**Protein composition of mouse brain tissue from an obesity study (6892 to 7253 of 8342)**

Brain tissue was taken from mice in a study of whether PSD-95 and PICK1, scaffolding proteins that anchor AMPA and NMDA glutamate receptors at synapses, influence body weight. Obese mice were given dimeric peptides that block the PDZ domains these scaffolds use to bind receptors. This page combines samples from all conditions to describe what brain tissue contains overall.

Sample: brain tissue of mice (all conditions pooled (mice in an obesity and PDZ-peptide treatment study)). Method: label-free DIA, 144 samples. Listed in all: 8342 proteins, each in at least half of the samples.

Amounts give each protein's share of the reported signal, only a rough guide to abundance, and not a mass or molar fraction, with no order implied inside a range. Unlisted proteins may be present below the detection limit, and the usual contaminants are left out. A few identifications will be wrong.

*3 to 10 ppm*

- 4930407I10Rik
- Acsm5
- Ano4
- Cobll1
- Col12a1
- Cwf19l1
- Cxadr
- Dph6
- Dpy19l3
- Dpyd
- Fbxo44
- Ift88
- Klhl42
- Lrrtm3
- Lss
- Marf1
- Mdga1
- Msh6
- Nek4
- Pcdhgb7
- Pigg
- Pik3cd
- Ptpn13
- Rbm6
- Rgs9
- Ripor2
- Slc1a1
- Slc35f6
- Slc7a4
- Spry4
- Srxn1
- Syvn1
- Tmem62
- Top2a
- Tor1b
- Tox4
- Tspyl1
- Wwc1
- Yeats4
- Zbtb7a
- Zc3hav1

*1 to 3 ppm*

- 6030458C11Rik
- Aaas
- Abcb6
- Acad11
- Acad12
- Acvr1c
- Adam17
- Aff4
- Afg2a
- Akap3
- Alg1
- Amigo2
- Ankrd44
- Ankrd49
- Aoc3
- Apbb1ip
- Arhgap31
- Arhgdig
- Arhgef26
- Arhgef33
- Arln
- Ascc3
- Atg4d
- Atn1
- Atp6v0a2
- Atxn3
- Bicd1
- Bok
- Bptf
- Brd1
- Btbd10
- Cabin1
- Casp9
- Cbx6
- Cc2d2a
- Ccdc141
- Ccdc167
- Ccdc168
- Ccdc186
- Cd59a
- Cdc123
- Cdh15
- Cdh22
- Ces1f
- Cfap410
- Cfi
- Chrm4
- Chst2
- Cib1
- Clasrp
- Clec16a
- Clic5
- Cnnm4
- Cnot6l
- Cntnap3
- Cog4
- Col4a5
- Cpsf4
- Cxxc1
- Cyp7b1
- Dab2
- Ddx18
- Ddx56
- Dhps
- Dhx32
- Dhx57
- Dhx8
- Dlc1
- Dnph1
- Drp2
- Ebf3
- Ecm1
- Eeig1
- Ehhadh
- Eml3
- Eml6
- Emsy
- Ep400
- Exosc2
- Fadd
- Fam13c
- Fam193a
- Fam81a
- Fam8a1
- Fars2
- Fastkd2
- Faxc
- Fcho1
- Fdft1
- Fggy
- Fhip2b
- Flywch2
- Foxred1
- Frg1
- Gabrd
- Ganc
- Ggh
- Glrx2
- Gnl3
- Gnpnat1
- Golt1b
- Gorasp1
- Gpat3
- Gpatch8
- Gpn1
- Gpr62
- Gramd1a
- Gtf2e2
- Gtpbp3
- Gypc
- Hacl1
- Icoslg
- Ift140
- Ift172
- Ift46
- Ift70a1
- Ighv6-3
- Igkv1-110
- Igtp
- Il18
- Ints12
- Ints14
- Ipo13
- Kansl1l
- Kcmf1
- Kcnh2
- Kcnq5
- Kdm2a
- Kdm2b
- Kdm4b
- Kif21b
- Klf13
- Klhl11
- Klhl9
- Klk1b9
- Klkb1
- Lemd2
- Lgals3bp
- Lifr
- Lrch2
- Ltn1
- Man1c1
- Map3k2
- Map3k7
- Mdm1
- Med12
- Men1
- Mkln1
- Mmp17
- Mpp7
- Mpv17
- Mpv17l
- Mre11
- Mrm2
- Mrpl51
- Mrps11
- Mrtfa
- Mtcl2
- Mthfsd
- Myo1a
- Nckap1l
- Ndc1
- Ndufaf6
- Nectin2
- Nek1
- Nelfe
- Nfx1
- Nhlrc3
- Nkrf
- Noa1
- Nol6
- Nol8
- Nos1ap
- Nprl3
- Nsmaf
- Nsmce3
- Nsun4
- Omp
- Osbpl5
- Osbpl7
- Otud4
- P01654 Ig kappa chain V-III region PC 2880/PC 1229
- Paat
- Parp12
- Pcdh8
- Pcdhga12
- Pcdhga2
- Pde8b
- Pdgfrb
- Pdlim3
- Pdp2
- Peg3
- Pglyrp2
- Phf10
- Phf3
- Phykpl
- Plat
- Plekha2
- Plod3
- Plscr1
- Plxna3
- Polg2
- Pom121
- Pomp
- Pop4
- Ppm1k
- Prickle1
- Prkcq
- Prpf18
- Ptcd1
- Ptcd2
- Pwwp3a
- Q80X32 UPF0461 protein C5orf24 homolog
- Q8K039 Uncharacterized protein KIAA1143 homolog
- Q91WD4 UPF0415 protein C7orf25 homolog
- Ralgps2
- Rapgefl1
- Rasgef1a
- Rasip1
- Rassf5
- Raver1
- Rbks
- Rbm28
- Rcan2
- Rcbtb1
- Reep3
- Ret
- Rhoq
- Rims4
- Rnd2
- Rnf187
- Rpia
- Rpl7l1
- Rpp30
- Ryr3
- S100a11
- Samd1
- Selenon
- Sema6b
- Serhl
- Sesn3
- Sgcb
- Shc2
- Sil1
- Sin3b
- Sipa1l2
- Sipa1l3
- Slain2
- Slc10a4
- Slc22a8
- Slc25a17
- Slc35f1
- Slc35f3
- Slc9a9
- Slco1c1
- Smarcd2
- Smg6
- Snupn
- Snx10
- Snx33
- Sod3
- St3gal2
- Stk38
- Stox2
- Sult1a1
- Surf6
- Syt10
- Taf7
- Tamalin
- Tbc1d23
- Tesk1
- Tle1
- Tma16
- Tmem115
- Tmem151b
- Tmem231
- Tmem259
- Tmem260
- Tmem266
- Tmf1
- Tnk2
- Tnrc6b
- Tns2
- Toe1
- Tor1a
- Tor2a
- Tradd
- Trim23
- Trip10
- Trmt11
- Trpc4ap
- Tshz1
- Tspan5
- Ttc39a
- Tulp3
- Ulk1
- Unc13b
- Unc45a
- Utp3
- Vstm2a
- Vwf
- Wdfy2
- Wdr75
- Wwc2
- Xab2
- Xaf1
- Xxylt1
- Yipf5
- Zc3h11a
- Zc3h18
- Zc3hc1
- Zdhhc8
- Zeb2
- Zfp532
- Zgpat
- Zmym3
- Znf22
- Znf598
- Znf622
- Zng1
- Znrf2